## SM 41:3;2O

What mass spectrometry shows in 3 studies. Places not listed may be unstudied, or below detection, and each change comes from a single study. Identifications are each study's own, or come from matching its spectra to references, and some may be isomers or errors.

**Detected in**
heart (Mus musculus)	1 study
lung (Mus musculus)	1 study

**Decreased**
lauric acid-rich diet vs normal chow, both with vehicle [plasma of female mice with experimental autoimmune encephalomyelitis]: 3.4-fold (n=9)